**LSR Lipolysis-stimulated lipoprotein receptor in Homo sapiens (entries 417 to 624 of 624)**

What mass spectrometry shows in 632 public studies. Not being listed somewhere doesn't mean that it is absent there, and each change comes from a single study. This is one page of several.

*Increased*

  5 uM brequinar (7 days) vs DMSO, in human PaTu-8902 pancreatic cancer cells: 2.1× (n=3)
  5 uM brequinar (24 h) vs DMSO, in human PaTu-8988T pancreatic cancer cells: 2.1× (n=3)
  long-term zinc treatment vs untreated, in human PC-3 prostate cancer cells: 3.8× (n=3)
  long-term IFN-beta selection vs long-term mock treatment, in immortalised non-neoplastic human PH5CH hepatocytes after six weeks of culture followed by a recovery period: 5.5× (n=3)
  signet ring carcinoma cells vs non-cancerous epithelial cells, in laser-microdissected cells from formalin-fixed prostate tissue of a patient with signet ring cell carcinoma: 2.1× (n=3)
  abrocitinib 4 weeks vs before treatment, lesional skin, in skin tape strips from adults with moderate-to-severe atopic dermatitis, abrocitinib arm: 2× (n=11)
  MZ1-resistant vs parental, in human SUM159 breast cancer cells: 3.8× (n=4)
  chloroquine vs untreated, in small extracellular vesicles from human triple-negative breast cancer cells: 1.3× (n=3)
  etoposide-resistant WERI-ETOR vs parental WERI-RB1, in human WERI-RB1 retinoblastoma cells: 1.8× (n=5)

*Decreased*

  Entamoeba histolytica infection vs uninfected, in 3D intestinal tissue model of human colon: 2.5× (n=3)
  bleomycin (60 ug/mL, 72 h) vs DMSO control, in human A549 lung adenocarcinoma cells: 2.1× (n=5)
  ulcerative colitis affected area vs control, in ascending colon biopsies from pediatric patients: 1.6× (n=30)
  BT-549 triple-negative breast cancer cells vs non-tumorigenic MCF-10A cells, in human BT-549 breast cancer cells vs human MCF-10A breast epithelial cells: 6.9× (n=9)
  day 25 vs day 0 of differentiation, in human cerebral organoids derived from stem cells: 2× (n=4)
  day 43 vs day 0 of differentiation, in human cerebral organoids derived from stem cells: 2.6× (n=4)
  day 70 vs day 0 of differentiation, in human cerebral organoids derived from stem cells: 2.6× (n=4)
  day 120 vs day 0 of differentiation, in human cerebral organoids derived from stem cells: 2.5× (n=4)
  cortical organoids (IDMA medium) vs undifferentiated iPSCs, in 10-week cortical organoids differentiated from human induced pluripotent stem cells vs human induced pluripotent stem cells (UCLiOO017-A-1 line): quantified only in iPSC (n=3)
  cysteine vs untreated, in human cultured cells: 1.7× (n=3)
  embryoid bodies vs iPSCs, in embryoid bodies differentiated from human hi12 iPSCs vs human hi12 induced pluripotent stem cells: 1.8× (n=3)
  embryoid body differentiation vs undifferentiated stem cells, in embryoid bodies differentiated from human H9 embryonic stem cells vs human H9 embryonic stem cells: 1.4× (n=3)
  doxycycline-induced EWSR1-FLI1 knockdown vs untreated, in human EW-22 Ewing sarcoma cells with doxycycline-inducible EWSR1-FLI1 shRNA: 1.6× (n=3)
  gefitinib-resistant HCC827/GR vs parental HCC827, in human HCC827 lung adenocarcinoma cells: 2.6× (n=3)
  MLN4924 vs DMSO in complete medium, in human HEK293T cells: 1.5× (n=4)
  day 12 of hepatogenic differentiation vs day 0 undifferentiated, in human induced pluripotent stem cells undergoing hepatogenic differentiation: 1.6× (n=4)
  day 12 of HC3X differentiation vs day 0 undifferentiated, in human induced pluripotent stem cells undergoing hepatogenic differentiation: 1.8× (n=4)
  day 20 of HC3X differentiation vs day 0 undifferentiated, in human induced pluripotent stem cells undergoing hepatogenic differentiation: 2.2× (n=4)
  HNF4A DNA-binding domain deletion vs wild type, at day 16, in immature hepatocytes (day 16 of differentiation) derived from human embryonic stem cells: 1.5× (n=4)
  Ngn2-induced neurons (18 days) vs hiPSCs, in human hiPSC-derived Ngn2-induced neurons vs human hiPSCs: 28× (n=2)
  differentiation time point 10 vs time point 1, in human iPSC-derived NGN2-induced glutamatergic neurons: 5× (n=2)
  day 2 vs day 0 of neuronal differentiation, in H9 human embryonic stem cells differentiating into induced neurons by NGN2 induction: 1.4× (n=2)
  day 4 vs day 0 of neuronal differentiation, in H9 human embryonic stem cells differentiating into induced neurons by NGN2 induction: 2.3× (n=2)
  day 6 vs day 0 of neuronal differentiation, in H9 human embryonic stem cells differentiating into induced neurons by NGN2 induction: 3.9× (n=2)
  day 8 vs day 0 of neuronal differentiation, in H9 human embryonic stem cells differentiating into induced neurons by NGN2 induction: 5.4× (n=2); this study has 2 more such comparisons
  9 days of differentiation vs undifferentiated iPSCs, in human iPSC-derived NGN2-induced glial-free excitatory neurons (igNeurons) differentiated from iPSCs: 3.9× (n=3)
  day 40 neurons vs undifferentiated iPSCs, in human iPSC-derived NGN2-induced glial-free excitatory neurons (igNeurons) differentiated from iPSCs: quantified only in iPSC day 0 (n=3)
  day 7 of neuronal induction vs undifferentiated iPSCs, in human iPSC-derived cells carrying doxycycline-inducible NGN2, cultured feeder-free: 24× (n=3)
  day 14 of neuronal induction vs undifferentiated iPSCs, in human iPSC-derived cells carrying doxycycline-inducible NGN2, cultured feeder-free: 16× (n=3)
  day 60 vs day 5 of maturation, wild type, in human iPSC-derived cardiomyocytes: quantified only in WT day 5 (n=3)
  iPSC-derived endothelial cells (day 21) vs undifferentiated iPSCs, in human iPSC-derived endothelial cells vs human induced pluripotent stem cells: quantified only in iPSC (n=3)
  passage 0 vs day 17 of differentiation, in human induced pluripotent stem cells differentiated into keratinocytes in culture: 2× (n=5)
  day 3 of neuronal differentiation vs undifferentiated iPSCs, in human KOLF2.1J iPSCs differentiated into neurons in culture: 2.2× (n=5)
  day 7 of neuronal differentiation vs undifferentiated iPSCs, in human KOLF2.1J iPSCs differentiated into neurons in culture: 15× (n=5)
  day 14 of neuronal differentiation vs undifferentiated iPSCs, in human KOLF2.1J iPSCs differentiated into neurons in culture: 50× (n=5)
  day 21 of neuronal differentiation vs undifferentiated iPSCs, in human KOLF2.1J iPSCs differentiated into neurons in culture: quantified only in day 0 (n=5)
  day 28 of neuronal differentiation vs undifferentiated iPSCs, in human KOLF2.1J iPSCs differentiated into neurons in culture: quantified only in day 0 (n=5)
  day 3 vs day 0 of doxycycline-induced NGN3 differentiation, in human NGN3-inducible iPSC-derived neurons (NGN3m line) differentiated in culture: quantified only in Day 0 (n=3)
  day 5 vs day 0 of doxycycline-induced NGN3 differentiation, in human NGN3-inducible iPSC-derived neurons (NGN3m line) differentiated in culture: quantified only in Day 0 (n=3)
  PMA vs untreated, in SNORD127-inactivated cells, in human K562 cells with SNORD127 gene inactivated: 2.2× (n=3)
  PMA vs untreated, in SNORD91A-inactivated cells, in human K562 cells with SNORD91A gene inactivated: 2.4× (n=4)
  day 34 vs day 22 of differentiation, in kidney organoids differentiated from human induced pluripotent stem cells: 2× (n=3)
  severe alcohol-related hepatitis vs healthy liver, in RIPA-insoluble protein fraction of human liver tissue: 3× (n=11)
  CL1-5 cell line vs CL1-0 cell line, in membrane proteins from human lung adenocarcinoma cell lines: quantified only in CL1-0 (n=3)
  palbociclib (7 days) vs DMSO, in serum-free culture medium of human MDA-MB-231 breast cancer cells: 1.7× (n=3)
  MDA-MB-231 triple-negative breast cancer cells vs non-tumorigenic MCF-10A cells, in human MDA-MB-231 breast cancer cells vs human MCF-10A breast epithelial cells: 1.8× (n=9)
  late-stage vs early-stage model, in bioprinted 3D vascularized placenta barrier tissue models made from primary human trophoblasts and stroma cells: 3.6× (n=3)
  12 h after enzymatic dissociation vs undissociated monolayer, in human induced pluripotent stem cell-derived retinal pigment epithelium monolayers: 1.4× (n=3)
  48 h after enzymatic dissociation vs undissociated monolayer, in human induced pluripotent stem cell-derived retinal pigment epithelium monolayers: 1.8× (n=3)
  KSFM vs MEM culture medium in RWPE-1 cells, in human RWPE-1 benign prostate epithelial cells: 2.1× (n=3)
  8 days vs 0 min of differentiation, in human pluripotent stem cells differentiating into cerebral organoids: 1.5× (n=4)
  U266 EVs vs MM.1s EVs, in extracellular vesicles from human U266 multiple myeloma cells vs extracellular vesicles from human MM.1s multiple myeloma cells: 5.7× (n=3)
  TBXT-inhibiting DARPin D4 vs control DARPin E3_5, both with non-targeting sgRNA, in human UM-Chor1 chordoma cells expressing Cas9: 1.7× (n=3)
  TBXT-inhibiting DARPin D4 vs control DARPin E3_5, both with IGFBP3 knockout, in human UM-Chor1 chordoma cells expressing Cas9: 1.9× (n=3)
  TA shRNA knockdown vs wild type (10 days), in human WaGa Merkel cell carcinoma cells: 1.7× (n=3)

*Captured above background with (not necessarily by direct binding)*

  wild-type KRAS PhastID pull-down vs no-bait control, in PhastID proximity-labeling streptavidin pull-downs from human A549 cells: quantified only in KRAS WT bait (n=3)
  KRAS G12C PhastID pull-down vs no-bait control, in PhastID proximity-labeling streptavidin pull-downs from human A549 cells: quantified only in KRAS G12C bait (n=3)
  KRAS G12D PhastID pull-down vs no-bait control, in PhastID proximity-labeling streptavidin pull-downs from human A549 cells: quantified only in KRAS G12D bait (n=3)
  KRAS G12V PhastID pull-down vs no-bait control, in PhastID proximity-labeling streptavidin pull-downs from human A549 cells: quantified only in KRAS G12V bait (n=3)
  CD9-TurboID vs cytosolic TurboID, 240 min biotin, in streptavidin pull-downs of biotinylated proteins from CD9-knockout human A549 lung epithelial cells: quantified only in CD9 uninfected 240 min (n=3)
  biotin vs no biotin in MyrPalm-BirA* cells, in streptavidin pull-downs from sucrose-gradient fractions of human cells expressing MyrPalm-BirA*: quantified only in MyrPalm plus biotin (n=3)
  MyrPalm-BirA* with biotin vs non-targeted BirA*, in streptavidin pull-downs from sucrose-gradient fractions of human cells expressing MyrPalm-BirA* vs streptavidin pull-downs from sucrose-gradient fractions of human cells expressing BirA*: quantified only in MyrPalm plus biotin (n=2)
  2E7 antibody pull-down vs control IgG pull-down, both with in situ crosslinking, in antibody pull-downs from live cultured human cells: quantified only in 2E7 crosslinked (n=2)
  Kir2.1 wild-type BioID vs transmembrane control BioID, in BirA*-FLAG bait BioID streptavidin pull-downs from human Flp-In T-REx 293 cells: 9.7× (n=3)
  P44L HA-N-MYC pull-down vs control pull-down, in anti-HA pull-downs from human HEK293 cells: quantified only in P44L N-MYC (n=2)
  EPHB6-BirA*-FLAG pull-down vs YFP-BirA*-FLAG control, in streptavidin pull-downs from human Flp-In T-REx HEK293 cells expressing BirA* fusion proteins, treated with tetracycline and biotin: quantified only in EPHB6 bait (n=3)
  APEX2-CFTR WT pull-down vs non-transfected cells, in streptavidin pull-downs of biotinylated proteins from human HEK293 cells: quantified only in APEX2-CFTR WT (n=3)
  TurboID-CFTR WT pull-down vs non-transfected cells, in streptavidin pull-downs of biotinylated proteins from human HEK293 cells: quantified only in TurboID-CFTR WT (n=4)
  LYN-miniTurbo pull-down vs GFP-miniTurbo, both DMSO, in streptavidin pull-downs of miniTurbo proximity labelling in human Flp-In T-REx 293 cells: 3.5× (n=3)
  TurboID-TMEM192 vs cytosolic TurboID-NES, both after starvation and replenishment, in streptavidin pull-downs of biotinylated proteins from human Flp-In T-REx 293 cells expressing TurboID fusions: 3× (n=3)
  APEX2-SEC12 vs APEX2 alone, in parental cells, in human 293T cells expressing APEX2 alone or APEX2-tagged ER exit site components: quantified only in PAR SEC12 (n=4)
  APEX2-SEC13 vs APEX2 alone, in parental cells, in human 293T cells expressing APEX2 alone or APEX2-tagged ER exit site components: quantified only in PAR SEC13 (n=4)
  APEX2-SEC23B vs APEX2 alone, in parental cells, in human 293T cells expressing APEX2 alone or APEX2-tagged ER exit site components: quantified only in PAR SEC23B (n=4)
  APEX2-SEC13 vs APEX2 alone, in TECPR2 mutant cells, in human 293T cells expressing APEX2 alone or APEX2-tagged ER exit site components: quantified only in MUT SEC13 (n=4)
  APEX2-SEC23B vs APEX2 alone, in TECPR2 mutant cells, in human 293T cells expressing APEX2 alone or APEX2-tagged ER exit site components: quantified only in MUT SEC23B (n=4)
  miniTurbo-CSNK1G1 (30 min biotin) vs miniTurbo-V5 alone (60 min biotin), in streptavidin pull-downs from human HEK293T cells: quantified only in CK1γ1 bait (n=3)
  miniTurbo-CSNK1G2 (30 min biotin) vs miniTurbo-V5 alone (60 min biotin), in streptavidin pull-downs from human HEK293T cells: quantified only in CK1γ2 bait (n=3)
  miniTurbo-CSNK1G3 (30 min biotin) vs miniTurbo-V5 alone (60 min biotin), in streptavidin pull-downs from human HEK293T cells: quantified only in CK1γ3 bait (n=3)
  YnPal probe vs palmitic acid control, in NeutrAvidin pull-downs of clicked lipid-probe-labelled proteins from human HEK293T cells: quantified only in YnPal wild type (n=2)
  with hydroxylamine vs without hydroxylamine, in acyl-biotin exchange pull-downs from human HEK293T cells: 17× (n=2)
  alk-16 labelling vs DMSO, both hydroxylamine eluted, in click chemistry streptavidin pull-downs (hydroxylamine eluted) from human HEK293T cells: quantified only in alk-16 (n=3)
  PLD3-FLAG pull-down vs untagged PLD3 control, in anti-FLAG pull-downs from human HEK293T cells co-expressing PLD3 and FICD: quantified only in PLD3-FLAG bait (n=3)
  RPL28-9xFLAG pull-down vs parental HEK293T pull-down, in anti-FLAG pull-downs from human HEK293T cells: 2.7× (n=4)
  RPS18-9xFLAG pull-down vs parental HEK293T pull-down, in anti-FLAG pull-downs from human HEK293T cells: 2.2× (n=4)
  EPHA2-BirA*-FLAG BioID vs YFP-BirA*-FLAG control, in streptavidin pull-downs from human HEK293 T-REx cells expressing BirA*-FLAG fusions, induced with tetracycline and treated with biotin: quantified only in EPHA2 BioID (n=3)
  GFP-TSPN6 pull-down vs GFP alone, in anti-GFP pull-downs from human MCF-7 cells overexpressing GFP-tagged proteins vs anti-GFP pull-downs from human MCF-7 cells overexpressing GFP: quantified only in GFP-TSPN6 (n=4)
  Flag-UBL3 pull-down vs Flag-UBL3 C113/114A mutant pull-down, in anti-FLAG pull-downs from human MDA-MB-231 cells: quantified only in Flag-UBL3 (n=3)
  ZDHHC20(Y181G) vs wild-type ZDHHC20, both labelled with 18-Bz probe, in probe-labelled, click-enriched proteins from human MDA-MB-231 cells overexpressing ZDHHC20: quantified only in Y181G mutant (n=4)
  MFN2 pull-down vs IgG control pull-down, in wild-type cells, in anti-MFN2 immunoprecipitations from human MShef11 embryonic stem cells vs anti-IgG control immunoprecipitations from human MShef11 embryonic stem cells: 2.8× (n=3)
  StcE E447D pull-down vs unenriched lysate, in StcE E447D mucin pull-downs from human OVCAR-3 ovarian cancer cell lysate vs human OVCAR-3 ovarian cancer cell lysate: 52× (n=3)
  BirA*-KRasG12V pull-down vs BirA* alone, cells on plastic dishes, in streptavidin pull-downs from a human pancreatic cell line (KP4, Suit-2 or h6c7) expressing BirA* constructs: quantified only in KRas plastic (n=3)
  StcE E447D pull-down vs unenriched lysate, in StcE E447D mucin pull-downs from human SK-BR-3 breast cancer cell lysate vs human SK-BR-3 breast cancer cell lysate: 27× (n=3)
  basolateral biotinylated pull-down vs non-biotinylated background, in NeutrAvidin pull-downs from polarized human T84 cell monolayers on transwell inserts: 67× (n=4)

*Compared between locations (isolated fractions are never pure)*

  late vs early endosomes, infected without amphotericin B, in Homo sapiens A549 cells: 2.1× lower (n=3)
  immune-enriched vs tumor-enriched cellular neighborhood, in archival FFPE triple-negative breast cancer tissue, laser-microdissected cellular neighborhoods: 3.3× lower (n=4)
  membrane/organelle fraction vs cytosol, resting cells, in Homo sapiens CD4+ T cells: 2× higher (n=3)
  exomeres vs extracellular vesicle pellet, 2D culture, in conditioned medium of human DiFi colorectal cancer cells: 5.6× lower (n=3)
  supermeres vs extracellular vesicle pellet, 2D culture, in conditioned medium of human DiFi colorectal cancer cells: 3.7× lower (n=3)
  exomeres vs extracellular vesicle pellet, 3D culture, in conditioned medium of human DiFi colorectal cancer cells: quantified only in EV pellet 3D (n=3)
  supermeres vs extracellular vesicle pellet, 3D culture, in conditioned medium of human DiFi colorectal cancer cells: 4.6× lower (n=3)
  non-vesicular fraction vs small EVs, in conditioned medium of human DiFi colorectal cancer cells grown in a 3D hollow-fiber bioreactor: 31× lower (n=4)
  fibroblasts vs iPSCs, in Homo sapiens: 10× lower (n=3)
  foreskin fibroblasts vs H9 embryonic stem cells, in Homo sapiens: 2.1× lower (n=3)
  foreskin fibroblasts vs HS980 embryonic stem cells, in Homo sapiens: 2.5× lower (n=3)
  nuclear fraction vs cytoplasmic fraction, in Homo sapiens HEK293F cells: 2.2× higher (n=4)
  microsomes vs cell lysate, in human HEK293T cells expressing cleavable epitope-tagged REEP5: 2.1× higher (n=3)
  microsomes vs cell lysate, in human HEK293T cells expressing cleavable epitope-tagged SEC61b: 1.6× higher (n=3)
  hepatic stellate cells vs hepatocytes, in Homo sapiens: quantified only in Hepatocytes (n=3)
  HepG2 cells vs PH5CH hepatocytes, in Homo sapiens: 3.3× higher (n=3)
  HT-29 cells vs iPSCs, in Homo sapiens: 1.8× higher (n=3)
  HUVECs vs iPSCs, in Homo sapiens: quantified only in iPSC (n=3)
  hiPS cells vs HEK293 cells, both carrying inducible KRAB-dCas9, in Homo sapiens: 10× higher (n=3)
  KURAMOCHI vs OVSAHO cells, in Homo sapiens: 1.7× lower (n=6)
  KURAMOCHI vs NIHOVCAR3 cells, in Homo sapiens: 4× lower (n=6)
  KURAMOCHI vs CAOV3 cells, in Homo sapiens: 3.6× lower (n=6)
  liver sinusoidal endothelial cells vs hepatocytes, in Homo sapiens: quantified only in Hepatocytes (n=3)
  MDA-MB-231 exosomes vs MCF7 exosomes, in Homo sapiens extracellular vesicles: 18× lower (n=4)
  MoVes vs small EVs, in extracellular vesicles from human MDA-MB-231 breast cancer cells: 7.7× lower (n=3)
  MDA-MB-453 exosomes vs MCF7 exosomes, in Homo sapiens extracellular vesicles: 2.3× lower (n=4)
  nucleus vs whole cell input, in human neural stem cells: 1.8× higher (n=4)
  nucleus vs cytosol, in human neural stem cells: 2.6× higher (n=4)
  RKO cells vs iPSCs, in Homo sapiens: 1.7× lower (n=3)
  small extracellular vesicles vs cell lysate, in human SW480 colorectal cancer cells: quantified only in SW480 sEV (n=3)
  large extracellular vesicles vs cell lysate, in human SW480 colorectal cancer cells: quantified only in SW480 lEV (n=3)
  small membrane-bound remnants vs cell lysate, in human SW480 colorectal cancer cells: quantified only in SW480 sMB-R (n=3)
  small extracellular vesicles vs cell lysate, in human SW620 colorectal cancer cells: quantified only in SW620 sEV (n=3)
  large extracellular vesicles vs cell lysate, in human SW620 colorectal cancer cells: quantified only in SW620 lEV (n=3)
  small membrane-bound remnants vs cell lysate, in human SW620 colorectal cancer cells: quantified only in SW620 sMB-R (n=3)

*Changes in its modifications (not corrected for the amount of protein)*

  S321 phosphorylation (Q86X29): cisplatin for 24 h vs untreated, V5-CT45 cells, in human OVCAR5 ovarian cancer cells: 2.2× lower (n=4)
  S326 phosphorylation (Q86X29): cisplatin for 24 h vs untreated, V5-CT45 cells, in human OVCAR5 ovarian cancer cells: 1.9× lower (n=4)
  S332 phosphorylation (Q86X29): 30 min anti-IgM stimulation vs unstimulated, both with DMSO solvent, in human BL-2 Burkitt lymphoma cells: 1.9× higher (n=2)
  S332 phosphorylation (Q86X29): Salmonella infection (30 min) vs uninfected, in human HCT116 cells: 1.7× higher (n=3)
  S332 phosphorylation (Q86X29): cisplatin for 24 h vs untreated, V5 control cells, in human OVCAR5 ovarian cancer cells: 2.2× lower (n=4)
  S381 phosphorylation (Q86X29): cisplatin for 24 h vs untreated, V5 control cells, in human OVCAR5 ovarian cancer cells: 5.3× higher (n=4)
  S382 phosphorylation (Q86X29): cisplatin for 24 h vs untreated, V5 control cells, in human OVCAR5 ovarian cancer cells: 2.3× higher (n=4)
  S382 phosphorylation (Q86X29): cisplatin for 24 h vs untreated, V5-CT45 cells, in human OVCAR5 ovarian cancer cells: 2.9× higher (n=4)
  S385 phosphorylation (Q86X29): cisplatin for 24 h vs untreated, V5-CT45 cells, in human OVCAR5 ovarian cancer cells: 3.6× higher (n=4)
  S401 phosphorylation (Q86X29): LB-100 (4 µM, 12 h) vs untreated, in human SW-480 colorectal adenocarcinoma cells: 2.2× higher (n=4)
  S424 phosphorylation (Q86X29): 10% serum (10 min) vs untreated, in human HaCaT cells: 2.4× lower (n=4)
  S424 phosphorylation (Q86X29): 4 days vs 0 min of differentiation, in human pluripotent stem cells differentiating into cerebral organoids: 1.4× lower (n=4)
  S424 phosphorylation (Q86X29): 8 days vs 0 min of differentiation, in human pluripotent stem cells differentiating into cerebral organoids: 1.3× lower (n=4)
  S432 phosphorylation (Q86X29): 10% serum (10 min) vs untreated, in human DLD-1 cells: 2.3× higher (n=4)
  S432 phosphorylation (Q86X29): LB-100 (4 µM, 12 h) vs untreated, in human SW-480 colorectal adenocarcinoma cells: 2.2× higher (n=4)
  S436 phosphorylation (Q86X29): hypoxia and glucose deprivation vs normoxia and glucose-replete, in human 5637 bladder cancer cells: 2.1× lower (n=3)
  S436 phosphorylation (Q86X29): vvDD-IL2 vaccinia virus infection vs mock, in human PANC-1 pancreatic carcinoma cells: 1.5× lower (n=4)
  S464 phosphorylation (Q86X29): CRP-XL (10 µg/ml, 5 min) vs resting, in washed blood platelets from healthy adult volunteers: 1.4× lower (n=5)
  S464 phosphorylation (Q86X29): 10% serum (10 min) vs untreated, in human BT-474 cells: 2.1× higher (n=4)
  S464 phosphorylation (Q86X29): 10% serum (10 min) vs untreated, in human DLD-1 cells: 2.1× higher (n=4)
  S464 phosphorylation (Q86X29): Salmonella infection (30 min) vs uninfected, in human HCT116 cells: 2.1× lower (n=3)
  S464 phosphorylation (Q86X29): 10% serum (10 min) vs untreated, in human HepG2 cells: 2× higher (n=4)
  S464 phosphorylation (Q86X29): ZNF217 knockout vs wild type, in human RC-K8 lymphoma cell clones: 2.9× higher (n=4)
  S464 phosphorylation (Q86X29): 8 days vs 0 min of differentiation, in human pluripotent stem cells differentiating into cerebral organoids: 1.4× lower (n=4)
  S467 phosphorylation (Q86X29): hypoxia and glucose deprivation vs normoxia and glucose-replete, in human 5637 bladder cancer cells: 3.6× lower (n=3)
  S467 phosphorylation (Q86X29): 10% serum (10 min) vs untreated, in human BT-474 cells: 2.3× higher (n=4)
  S467 phosphorylation (Q86X29): 10% serum (10 min) vs untreated, in human DLD-1 cells: 2.4× higher (n=4)
  S467 phosphorylation (Q86X29): MRTX1257 (24 h) vs DMSO, in human NCI-H358 lung cancer cells: 1.4× lower (n=4)
  S467 phosphorylation (Q86X29): 10% serum (10 min) vs untreated, in human HepG2 cells: 2× higher (n=4)
  S467 phosphorylation (Q86X29): FGF4 (1 h) vs untreated, in human MCF-7 breast cancer cells: 3.1× higher (n=3)
  S467 phosphorylation (Q86X29): 4 days vs 0 min of differentiation, in human pluripotent stem cells differentiating into cerebral organoids: 1.4× lower (n=4)
  S467 phosphorylation (Q86X29): 8 days vs 0 min of differentiation, in human pluripotent stem cells differentiating into cerebral organoids: 1.6× lower (n=4)
  S467 phosphorylation (Q86X29): hypoxia and glucose deprivation vs normoxia and glucose-replete, in human T24 bladder cancer cells: 2.9× lower (n=3)
  S493 phosphorylation (Q86X29): hypoxia and glucose deprivation vs normoxia and glucose-replete, in human 5637 bladder cancer cells: 1.9× higher (n=3)
  S530 phosphorylation (Q86X29): SARS-CoV-2 infection (24 h) vs mock, in human A549-ACE2 cells: 3.2× higher (n=3)
  S530 phosphorylation (Q86X29): 30 min anti-IgM stimulation vs unstimulated, both with DMSO solvent, in human BL-2 Burkitt lymphoma cells: 1.3× lower (n=2)
  S530 phosphorylation (Q86X29): 10% serum (10 min) vs untreated, in human ML-1 cells: 12× lower (n=4)
  S530 phosphorylation (Q86X29): cisplatin for 24 h vs untreated, V5 control cells, in human OVCAR5 ovarian cancer cells: 4.5× higher (n=4)
  S530 phosphorylation (Q86X29): cisplatin for 24 h vs untreated, V5-CT45 cells, in human OVCAR5 ovarian cancer cells: 3.5× higher (n=4)
  S530 phosphorylation (Q86X29): vvDD-IL2 vaccinia virus infection vs mock, in human PANC-1 pancreatic carcinoma cells: 1.6× lower (n=4)
  S530 phosphorylation (Q86X29): 8 days vs 0 min of differentiation, in human pluripotent stem cells differentiating into cerebral organoids: 1.5× lower (n=4)
  S530 phosphorylation (Q86X29): MRTX1257 (72 h) vs DMSO, in human SW837 colorectal cancer cells: 1.3× lower (n=4)
  S556 phosphorylation (Q86X29): hypoxia and glucose deprivation vs normoxia and glucose-replete, in human 5637 bladder cancer cells: quantified only in 5637 normoxia (n=3)
  S556 phosphorylation (Q86X29): 4 days vs 0 min of differentiation, in human pluripotent stem cells differentiating into cerebral organoids: 2.2× lower (n=4)
  S556 phosphorylation (Q86X29): 8 days vs 0 min of differentiation, in human pluripotent stem cells differentiating into cerebral organoids: 2.3× lower (n=4)
  S579 phosphorylation (Q86X29): 4 days vs 0 min of differentiation, in human pluripotent stem cells differentiating into cerebral organoids: 1.4× lower (n=4)
  S579 phosphorylation (Q86X29): 8 days vs 0 min of differentiation, in human pluripotent stem cells differentiating into cerebral organoids: 1.6× lower (n=4)
  S581 phosphorylation (Q86X29): 10% serum (10 min) vs untreated, in human DLD-1 cells: 1.6× lower (n=4)
  S581 phosphorylation (Q86X29): 10% serum (10 min) vs untreated, in human HaCaT cells: 1.5× lower (n=4)
  S581 phosphorylation (Q86X29): 8 days vs 0 min of differentiation, in human pluripotent stem cells differentiating into cerebral organoids: 1.5× lower (n=4)
  S631 phosphorylation (Q86X29): vvDD-IL2 vaccinia virus infection vs mock, in human PANC-1 pancreatic carcinoma cells: 1.4× higher (n=4)
  S643 phosphorylation (Q86X29): 30 min anti-IgM stimulation vs unstimulated, both with DMSO solvent, in human BL-2 Burkitt lymphoma cells: 1.4× lower (n=2)
  S643 phosphorylation (Q86X29): 10% serum (10 min) vs untreated, in human ML-1 cells: 4.7× lower (n=4)
  S643 phosphorylation (Q86X29): 8 days vs 0 min of differentiation, in human pluripotent stem cells differentiating into cerebral organoids: 1.6× lower (n=4)
  S643 and/or S646 phosphorylation (Q86X29): CT45 siRNA vs control siRNA, untreated, in human 59M ovarian cancer cells: 2.3× lower (n=4)
  S646 phosphorylation (Q86X29): 30 min anti-IgM stimulation vs unstimulated, both with DMSO solvent, in human BL-2 Burkitt lymphoma cells: 2.1× higher (n=2)
  S646 phosphorylation (Q86X29): Salmonella infection for 2 h vs 30 min, in human HCT116 cells: 1.6× lower (n=3)
  S646 phosphorylation (Q86X29): 10% serum (10 min) vs untreated, in human ML-1 cells: 4.7× lower (n=4)
  S646 phosphorylation (Q86X29): vvDD-IL2 vaccinia virus infection vs mock, in human PANC-1 pancreatic carcinoma cells: 1.5× lower (n=4)
  S646 phosphorylation (Q86X29): MRTX1257 (24 h) vs DMSO, in human SW837 colorectal cancer cells: 1.4× lower (n=4)
  T316 phosphorylation (Q86X29): cisplatin for 24 h vs untreated, V5-CT45 cells, in human OVCAR5 ovarian cancer cells: quantified only in CT45 untreated (n=4)
  T336 phosphorylation (Q86X29): 10% serum (10 min) vs untreated, in human HaCaT cells: 3.3× lower (n=4)
  T453 phosphorylation (Q86X29): 10% serum (10 min) vs untreated, in human DLD-1 cells: 3.1× higher (n=4)
  T501 phosphorylation (Q86X29): 10% serum (10 min) vs untreated, in human DLD-1 cells: 1.5× higher (n=4)
  T501 phosphorylation (Q86X29): cisplatin for 24 h vs untreated, V5-CT45 cells, in human OVCAR5 ovarian cancer cells: 2.4× higher (n=4)
  T501 phosphorylation (Q86X29): MRTX1257 (24 h) vs DMSO, in human SW837 colorectal cancer cells: 1.5× higher (n=4)
  T501 phosphorylation (Q86X29): MRTX1257 (72 h) vs DMSO, in human SW837 colorectal cancer cells: 1.7× higher (n=4)
  Y323 phosphorylation (Q86X29): 10% serum (10 min) vs untreated, in human ML-1 cells: 1.8× lower (n=4)
  Y406 phosphorylation (Q86X29): imatinib vs untreated in K562, in human K562 chronic myeloid leukemia cells and their imatinib-resistant derivative ImR: 1.8× lower (n=4)
  Y406 phosphorylation (Q86X29): regorafenib, selumetinib, vemurafenib and GDC-0994 combination vs vehicle, in human SW620 colorectal carcinoma cells: 1.5× lower (n=2)
  Y407 phosphorylation (Q86X29): regorafenib, selumetinib, vemurafenib and GDC-0994 combination vs vehicle, in human SW620 colorectal carcinoma cells: 2.2× higher (n=2)